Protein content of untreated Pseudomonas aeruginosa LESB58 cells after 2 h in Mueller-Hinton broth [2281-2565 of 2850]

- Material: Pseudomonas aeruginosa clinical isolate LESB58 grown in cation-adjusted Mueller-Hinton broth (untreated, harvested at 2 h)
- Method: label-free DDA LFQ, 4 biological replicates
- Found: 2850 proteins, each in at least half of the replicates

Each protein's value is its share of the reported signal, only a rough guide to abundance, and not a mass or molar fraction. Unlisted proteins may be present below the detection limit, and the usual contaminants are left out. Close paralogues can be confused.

| Rank | Gene name | Protein name | Amount (ppm) |
| --- | --- | --- | --- |
| 2281 | PA1056 | Probable NADH dehydrogenase | 8.9 |
| 2282 | dgt | Probable deoxyguanosinetriphosphate triphosphohydrolase | 8.9 |
| 2283 | PA3606 | tRNA-uridine aminocarboxypropyltransferase | 8.8 |
| 2284 | PA3250 | ABC transporter substrate-binding protein | 8.8 |
| 2285 | fliP | Flagellar biosynthetic protein FliP | 8.8 |
| 2286 | PA2572 | Probable two-component response regulator | 8.8 |
| 2287 | PA1296 | Probable 2-hydroxyacid dehydrogenase | 8.8 |
| 2288 | spdH | Spermidine dehydrogenase, SpdH | 8.7 |
| 2289 | PA3312 | Probable 3-hydroxyisobutyrate dehydrogenase | 8.7 |
| 2290 | carS | Sensor protein kinase CarS | 8.7 |
| 2291 | PA3081 | DUF1329 domain-containing protein | 8.7 |
| 2292 | PA3844 | GST N-terminal domain-containing protein | 8.7 |
| 2293 | rlmG | Ribosomal RNA large subunit methyltransferase G | 8.7 |
| 2294 | PA2972 | 7-methyl-GTP pyrophosphatase | 8.7 |
| 2295 | PA1872 | Peptidase | 8.7 |
| 2296 | aprD | Alkaline protease secretion ATP-binding protein AprD | 8.6 |
| 2297 | PA0757 | histidine kinase | 8.6 |
| 2298 | gcvP2 | Glycine dehydrogenase (decarboxylating) 2 | 8.6 |
| 2299 | PA3733 | CoA transferase | 8.6 |
| 2300 | dusC | tRNA-dihydrouridine(16) synthase | 8.6 |
| 2301 | PA1333 | Lipoprotein | 8.6 |
| 2302 | PA5273 | Uncharacterized protein | 8.5 |
| 2303 | orn | Oligoribonuclease | 8.5 |
| 2304 | PA2184 | Uncharacterized protein | 8.5 |
| 2305 | PA0562 | Probable hydrolase | 8.4 |
| 2306 | cyaY | Iron-sulfur cluster assembly protein CyaY | 8.4 |
| 2307 | PA0565 | Carboxymuconolactone decarboxylase-like domain-containing protein | 8.4 |
| 2308 | PA5522 | Probable glutamine synthetase | 8.4 |
| 2309 | PA3961 | Probable ATP-dependent helicase | 8.4 |
| 2310 | PA3931 | Methionine ABC transporter substrate-binding protein | 8.4 |
| 2311 | PA0277 | Peptidase M48 domain-containing protein | 8.3 |
| 2312 | PA2301 | YbaK/aminoacyl-tRNA synthetase-associated domain-containing protein | 8.3 |
| 2313 | PA3755 | Nudix hydrolase domain-containing protein | 8.3 |
| 2314 | xcpZ | Type II secretion system protein M | 8.3 |
| 2315 | kefB | Glutathione-regulated potassium-efflux system protein KefB | 8.3 |
| 2316 | PA2993 | FAD:protein FMN transferase | 8.3 |
| 2317 | kup | Probable potassium transport system protein Kup | 8.2 |
| 2318 | coaX | Type III pantothenate kinase | 8.2 |
| 2319 | PA2402 | Probable non-ribosomal peptide synthetase | 8.2 |
| 2320 | pilA | Type IV major pilin protein PilA | 8.2 |
| 2321 | PA2949 | Probable lipase | 8.2 |
| 2322 | ruvB | Holliday junction branch migration complex subunit RuvB | 8.1 |
| 2323 | PA2695 | DUF1615 domain-containing protein | 8.1 |
| 2324 | PA3748 | HlyC/CorC family transporter | 8.1 |
| 2325 | fliI | Flagellum-specific ATP synthase | 8.1 |
| 2326 | PA5109 | DUF924 domain-containing protein | 8.1 |
| 2327 | PA5135 | Divergent polysaccharide deacetylase family protein | 8.1 |
| 2328 | PA1039 | UPF0225 protein PA1039 | 8 |
| 2329 | PA2713 | HTH hxlR-type domain-containing protein | 8 |
| 2330 | PA0847 | Diguanylate cyclase | 8 |
| 2331 | UPI000188FC9F |  | 8 |
| 2332 | PA4535 | DUF1780 domain-containing protein | 8 |
| 2333 | PA0851 | Tryptophan synthase beta chain-like PALP domain-containing protein | 8 |
| 2334 | tatC | Sec-independent protein translocase protein TatC | 7.9 |
| 2335 | pyoS5 | Pyocin S5 | 7.9 |
| 2336 | spuG | Polyamine transport protein PotH | 7.9 |
| 2337 | PA5473 | PhoU domain-containing protein | 7.9 |
| 2338 | pstC | Membrane protein component of ABC phosphate transporter | 7.9 |
| 2339 | PA5523 | Probable aminotransferase | 7.9 |
| 2340 | PA4131 | Probable iron-sulfur protein | 7.8 |
| 2341 | PA2527 | Probable Resistance-Nodulation-Cell Division (RND) efflux transporter | 7.8 |
| 2342 | pslA | PslA | 7.8 |
| 2343 | phzD2/phzD1 | Phenazine biosynthesis protein PhzD2 | 7.8 |
| 2344 | PA3889 | Glycine-betaine-binding protein | 7.8 |
| 2345 | ampDh3 | N-acetylmuramoyl-L-alanine amidase | 7.8 |
| 2346 | fliO | Flagellar protein FliO | 7.8 |
| 2347 | PA2897 | Probable transcriptional regulator | 7.8 |
| 2348 | tagJ | Type VI secretion system accessory component TagJ | 7.7 |
| 2349 | PA1607 | HTH hxlR-type domain-containing protein | 7.7 |
| 2350 | PA5309 | Probable oxidoreductase | 7.7 |
| 2351 | rodA | Peptidoglycan glycosyltransferase MrdB | 7.6 |
| 2352 | PA1088 | Methyltransferase domain-containing protein | 7.6 |
| 2353 | PA0915 | DUF1456 family protein | 7.6 |
| 2354 | PA1697 | Type 3 secretion system ATPase | 7.6 |
| 2355 | PA2682 | Dienelactone hydrolase family protein | 7.6 |
| 2356 | PA1090 | MobA-like NTP transferase domain-containing protein | 7.6 |
| 2357 | phzC1 | Phospho-2-dehydro-3-deoxyheptonate aldolase | 7.5 |
| 2358 | ppkA | non-specific serine/threonine protein kinase | 7.5 |
| 2359 | PA2536 | Probable phosphatidate cytidylyltransferase | 7.5 |
| 2360 | pscR | Translocation protein in type III secretion | 7.5 |
| 2361 | mutY | Adenine DNA glycosylase | 7.5 |
| 2362 | slyX | Protein SlyX homolog | 7.4 |
| 2363 | PA5236 | Probable aromatic hydrocarbon reductase | 7.4 |
| 2364 | quiC1 | 3-dehydroshikimate dehydratase | 7.4 |
| 2365 | PA1132 | Uncharacterized protein | 7.4 |
| 2366 | gbt | Glycine betaine transmethylase | 7.4 |
| 2367 | PA1881 | Probable oxidoreductase | 7.4 |
| 2368 | UPI000188FF2B |  | 7.4 |
| 2369 | PA5459 | Methyltransferase type 11 domain-containing protein | 7.3 |
| 2370 | PA1057 | Na+/H+ antiporter subunit E | 7.3 |
| 2371 | PA3892 | Uncharacterized protein | 7.3 |
| 2372 | PA1036 | Uncharacterized protein | 7.3 |
| 2373 | folB | 7,8-dihydroneopterin aldolase | 7.3 |
| 2374 | PA2318 | (S)-ureidoglycine aminohydrolase cupin domain-containing protein | 7.3 |
| 2375 | PA4162 | Probable short-chain dehydrogenase | 7.3 |
| 2376 | PA5524 | 2,3-dihydroxy-2,3-dihydro-p-cumate dehydrogenase | 7.2 |
| 2377 | gph1 | Phosphoglycolate phosphatase 1 | 7.2 |
| 2378 | PA4504 | Probable permease of ABC transporter | 7.2 |
| 2379 | UPI0000F2F1B3 |  | 7.2 |
| 2380 | PA2213 | Probable porin | 7.2 |
| 2381 | spuH | Putrescine transport system permease protein PotI | 7.2 |
| 2382 | PA2029 | Helix-turn-helix domain-containing protein | 7.2 |
| 2383 | PA1323 | DUF883 domain-containing protein | 7.1 |
| 2384 | PA2411 | Probable thioesterase | 7.1 |
| 2385 | PA0360 | Sel1 repeat family protein | 7.1 |
| 2386 | PA1965 | Lipoprotein | 7.1 |
| 2387 | PA0601 | Probable two-component response regulator | 7.1 |
| 2388 | PA2190 | Glucose starvation-inducible protein B | 7.1 |
| 2389 | PA3697 | Flavohemoglobin expression-modulating QEGLA motif protein | 7.1 |
| 2390 | PA3127 | Bleomycin resistance protein | 7 |
| 2391 | PA0158 | Probable Resistance-Nodulation-Cell Division (RND) efflux transporter | 7 |
| 2392 | PA0328 | Autotransporter domain-containing protein | 7 |
| 2393 | PA4036 | histidine kinase | 7 |
| 2394 | PA0834 | Phospholipid/glycerol acyltransferase domain-containing protein | 7 |
| 2395 | PA4323 | DUF58 domain-containing protein | 6.9 |
| 2396 | PA1225 | Probable NAD(P)H dehydrogenase | 6.9 |
| 2397 | PA0115 | Protein ElaA | 6.9 |
| 2398 | PA1305 | Uncharacterized protein | 6.9 |
| 2399 | PA4399 | Corrinoid adenosyltransferase | 6.9 |
| 2400 | PA3419 | UPF0162 protein PA3419 | 6.9 |
| 2401 | xcpP | Type II secretion system protein N | 6.9 |
| 2402 | PA1137 | Probable oxidoreductase | 6.8 |
| 2403 | PA0558 | Methyltransferase type 11 domain-containing protein | 6.8 |
| 2404 | ureA | Urease subunit gamma | 6.8 |
| 2405 | PA0462 | Retropepsin-like aspartic endopeptidase domain-containing protein | 6.8 |
| 2406 | PA3423 | Probable transcriptional regulator | 6.8 |
| 2407 | PA3197 | SMC-Scp complex subunit ScpB | 6.8 |
| 2408 | rtcB |  | 6.7 |
| 2409 | metR | HTH-type transcriptional regulator MetR | 6.7 |
| 2410 | PA4380 | histidine kinase | 6.7 |
| 2411 | PA5216 | Probable permease of ABC iron transporter | 6.6 |
| 2412 | PA5286 | YjbQ family protein | 6.6 |
| 2413 | PA1157 | Probable two-component response regulator | 6.6 |
| 2414 | PA0167 | Probable transcriptional regulator | 6.5 |
| 2415 | bifA | cyclic-guanylate-specific phosphodiesterase | 6.5 |
| 2416 | PA2417 | Probable transcriptional regulator | 6.5 |
| 2417 | pqqB | Coenzyme PQQ synthesis protein B | 6.5 |
| 2418 | PA3334 | Probable acyl carrier protein | 6.5 |
| 2419 | PA3677 | Probable Resistance-Nodulation-Cell Division (RND) efflux membrane fusion protein | 6.5 |
| 2420 | PA4933 | Transmembrane protein | 6.5 |
| 2421 | pcaB | 3-carboxy-cis,cis-muconate cycloisomerase | 6.4 |
| 2422 | PA1601 | Probable aldehyde dehydrogenase | 6.4 |
| 2423 | cobD | Cobalamin biosynthesis protein CobD | 6.4 |
| 2424 | PA4607 | DUF3015 domain-containing protein | 6.4 |
| 2425 | PA1015 | HTH-type transcriptional repressor AllR | 6.3 |
| 2426 | PA2562 | RcnB family protein | 6.3 |
| 2427 | PA4328 | UspA domain-containing protein | 6.3 |
| 2428 | PA4543 | Purine nucleoside phosphorylase PA4543 | 6.3 |
| 2429 | PA3009 | Uncharacterized protein | 6.3 |
| 2430 | PA2737 | HTH merR-type domain-containing protein | 6.3 |
| 2431 | PA0468 | Virginiamycin B lyase | 6.3 |
| 2432 | PA4533 | FAD/FMN-containing dehydrogenase | 6.3 |
| 2433 | PA0319 | DNA-binding protein | 6.3 |
| 2434 | anvM | Anaerobic and virulence modulator AnvM | 6.3 |
| 2435 | PA2883 | DUF2897 family protein | 6.3 |
| 2436 | PA4492 | DUF2135 domain-containing protein | 6.3 |
| 2437 | PA4278 | SPOR domain-containing protein | 6.2 |
| 2438 | PA3317 | Outer membrane lipoprotein | 6.2 |
| 2439 | PA3559 | UDP-glucose 6-dehydrogenase | 6.2 |
| 2440 | PA5347 | Helicase | 6.2 |
| 2441 | PA0461 | Phospholipid/glycerol acyltransferase domain-containing protein | 6.2 |
| 2442 | PA1808 | Probable permease of ABC transporter | 6.2 |
| 2443 | PA0012 | PilZ domain-containing protein | 6.1 |
| 2444 | PA5008 | Heptose kinase | 6.1 |
| 2445 | PA3688 | Pilin assembly protein | 6.1 |
| 2446 | pcrR | Transcriptional regulator protein PcrR | 6 |
| 2447 | PA0602 | Probable binding protein component of ABC transporter | 6 |
| 2448 | PA2955 | DUF4823 domain-containing protein | 6 |
| 2449 | PA0479 | Probable transcriptional regulator | 6 |
| 2450 | PA2592 | Putrescine/agmatine-binding protein | 6 |
| 2451 | PA4496 | Probable binding protein component of ABC transporter | 6 |
| 2452 | PA2403 | PepSY domain-containing protein | 6 |
| 2453 | PA1054 | Probable NADH dehydrogenase | 6 |
| 2454 | PA1334 | Probable oxidoreductase | 6 |
| 2455 | ssuB1 | Aliphatic sulfonates import ATP-binding protein SsuB 1 | 6 |
| 2456 | ftsL | Cell division protein FtsL | 6 |
| 2457 | PA0941 | Thioredoxin-like fold domain-containing protein | 6 |
| 2458 | PA3289 | 3-isopropylmalate dehydratase | 6 |
| 2459 | PA2503 | SMI1/KNR4 family protein | 6 |
| 2460 | PA3450 | Probable antioxidant protein | 6 |
| 2461 | PA3415 | Dihydrolipoamide acetyltransferase component of pyruvate dehydrogenase complex | 6 |
| 2462 | glpT | Glycerol-3-phosphate transporter | 6 |
| 2463 | PA5488 | Endonuclease/exonuclease/phosphatase domain-containing protein | 6 |
| 2464 | PA2920 | Probable chemotaxis transducer | 5.9 |
| 2465 | PA3224 | 3-phosphoglycerate kinase | 5.9 |
| 2466 | PA3346 | Probable two-component response regulator | 5.9 |
| 2467 | PA2229 | MOSC domain-containing protein | 5.9 |
| 2468 | PA4879 | AsmA domain-containing protein | 5.8 |
| 2469 | ybeY | Endoribonuclease YbeY | 5.7 |
| 2470 | PA5293 | Probable transcriptional regulator | 5.7 |
| 2471 | PA1578 | Uncharacterized protein | 5.7 |
| 2472 | PA4841 | Uncharacterized Nudix hydrolase PA4841 | 5.7 |
| 2473 | napA | Periplasmic nitrate reductase | 5.7 |
| 2474 | uppP | Undecaprenyl-diphosphatase | 5.7 |
| 2475 | hasR | Heme uptake outer membrane receptor HasR | 5.7 |
| 2476 | PA1139 | SCP domain-containing protein | 5.7 |
| 2477 | PA0617 | Probable bacteriophage protein | 5.7 |
| 2478 | PA2550 | Probable acyl-CoA dehydrogenase | 5.7 |
| 2479 | mttC | Secretion protein MttC | 5.6 |
| 2480 | nhaP | Na(+)/H(+) antiporter NhaP | 5.6 |
| 2481 | PA0855 | DUF2804 domain-containing protein | 5.6 |
| 2482 | PA4487 | DUF2135 domain-containing protein | 5.6 |
| 2483 | nhaP2 | K(+)/H(+) antiporter NhaP2 | 5.6 |
| 2484 | PA3205 | LTXXQ domain protein | 5.6 |
| 2485 | flgH | Flagellar L-ring protein | 5.6 |
| 2486 | phoR | Phosphate regulon sensor protein PhoR | 5.6 |
| 2487 | PA1274 | Nitroreductase domain-containing protein | 5.6 |
| 2488 | algD | GDP-mannose 6-dehydrogenase | 5.6 |
| 2489 | PA5430 | Uncharacterized protein | 5.6 |
| 2490 | glpE | Thiosulfate sulfurtransferase GlpE | 5.5 |
| 2491 | PA4503 | Probable permease of ABC transporter | 5.5 |
| 2492 | narL | Two-component response regulator NarL | 5.5 |
| 2493 | pcrG | Regulator in type III secretion | 5.5 |
| 2494 | dhcR | DhcR, transcriptional regulator | 5.5 |
| 2495 | PA1857 | DUF808 domain-containing protein | 5.5 |
| 2496 | PA1164 | tRNA threonylcarbamoyladenosine dehydratase | 5.5 |
| 2497 | PA3858 | Probable amino acid-binding protein | 5.4 |
| 2498 | PA2756 | Uncharacterized protein | 5.4 |
| 2499 | PA2196 | Probable transcriptional regulator | 5.4 |
| 2500 | PA1530 | Uncharacterized protein | 5.4 |
| 2501 | PA1940 | catalase | 5.4 |
| 2502 | PA0040 | POTRA domain-containing protein | 5.4 |
| 2503 | PA4157 | Probable transcriptional regulator | 5.4 |
| 2504 | PA2829 | Uncharacterized protein | 5.4 |
| 2505 | PA3956 | VOC domain-containing protein | 5.4 |
| 2506 | lpd3 | Dihydrolipoyl dehydrogenase 3 | 5.3 |
| 2507 | aruH | Arginine--pyruvate transaminase AruH | 5.3 |
| 2508 | PA4014 | CidA/LrgA family protein | 5.3 |
| 2509 | UPI000188FACA |  | 5.3 |
| 2510 | pilY2 | Type 4 fimbrial biogenesis protein PilY2 | 5.3 |
| 2511 | PA2063 | T6SS Phospholipase effector Tle1-like catalytic domain-containing protein | 5.3 |
| 2512 | ubiA | 4-hydroxybenzoate octaprenyltransferase | 5.2 |
| 2513 | plpD | Patatin-like protein, PlpD | 5.2 |
| 2514 | UPI000188FA79 |  | 5.2 |
| 2515 | narG | nitrate reductase (quinone) | 5.2 |
| 2516 | PA0126 | Lipoprotein | 5.2 |
| 2517 | PA1377 | N-acetyltransferase domain-containing protein | 5.2 |
| 2518 | narX | Sensor protein | 5.1 |
| 2519 | UPI0000396401 |  | 5.1 |
| 2520 | dnr | Transcriptional regulator Dnr | 5.1 |
| 2521 | PA4643 | Secreted protein | 5.1 |
| 2522 | PA2789 | Transmembrane protein | 5 |
| 2523 | PA1216 | Methyltransferase domain-containing protein | 5 |
| 2524 | PA3932 | Probable transcriptional regulator | 5 |
| 2525 | UPI000188FA7C |  | 5 |
| 2526 | PA0918 | Cytochrome b561 | 5 |
| 2527 | murU | N-acetylmuramate alpha-1-phosphate uridylyltransferase | 5 |
| 2528 | hemD | Uroporphyrinogen-III synthase | 5 |
| 2529 | UPI000188FC71 |  | 5 |
| 2530 | PA1340 | Glutamate/aspartate import permease protein GltK | 4.9 |
| 2531 | PA4362 | Saccharopine dehydrogenase NADP binding domain-containing protein | 4.9 |
| 2532 | PA4373 | DUF1513 domain-containing protein | 4.9 |
| 2533 | cca | Multifunctional CCA protein | 4.9 |
| 2534 | mtgA | Biosynthetic peptidoglycan transglycosylase | 4.9 |
| 2535 | PA3427 | Probable short-chain dehydrogenase | 4.9 |
| 2536 | PA3086 | Rhomboid family intramembrane serine protease | 4.8 |
| 2537 | fha1 | Fha1 | 4.8 |
| 2538 | PA1572 | ATP-NAD kinase | 4.8 |
| 2539 | trpF | N-(5'-phosphoribosyl)anthranilate isomerase | 4.8 |
| 2540 | PA3340 | FimV N-terminal domain-containing protein | 4.8 |
| 2541 | PA3350 | Flagella basal body P-ring formation protein FlgA | 4.7 |
| 2542 | gpuA | Guanidinopropionase | 4.7 |
| 2543 | PA2764 | AB hydrolase-1 domain-containing protein | 4.7 |
| 2544 | aat | Leucyl/phenylalanyl-tRNA--protein transferase | 4.7 |
| 2545 | PA1465 | DUF2802 domain-containing protein | 4.7 |
| 2546 | PA3671 | Probable permease of ABC transporter | 4.7 |
| 2547 | PA4987 | Probable transcriptional regulator | 4.7 |
| 2548 | pmtA | Phospholipid methyltransferase | 4.7 |
| 2549 | PA2633 | Uncharacterized protein | 4.7 |
| 2550 | braE | High-affinity branched-chain amino acid transport system permease protein BraE | 4.6 |
| 2551 | PA5526 | Lipoprotein YgdI/YgdR-like SH3-like domain-containing protein | 4.6 |
| 2552 | PA0657 | Uncharacterized AAA domain-containing protein ycf46 | 4.6 |
| 2553 | holC | DNA polymerase III subunit chi | 4.6 |
| 2554 | tse3 | Peptidoglycan muramidase Tse3 | 4.6 |
| 2555 | PA1741 | GST N-terminal domain-containing protein | 4.5 |
| 2556 | PA2162 | Probable glycosyl hydrolase | 4.5 |
| 2557 | PA2534 | Probable transcriptional regulator | 4.5 |
| 2558 | PA1433 | EAL domain-containing protein | 4.5 |
| 2559 | creB | Two-component response regulator CreB | 4.5 |
| 2560 | znuC | Zinc import ATP-binding protein ZnuC | 4.4 |
| 2561 | bdlA | Biofilm dispersion protein BdlA | 4.4 |
| 2562 | PA5186 | Probable iron-containing alcohol dehydrogenase | 4.4 |
| 2563 | PA2539 | Tyrosine specific protein phosphatases domain-containing protein | 4.4 |
| 2564 | PA5306 | Lipoprotein | 4.4 |
| 2565 | PA4318 | RDD domain-containing protein | 4.3 |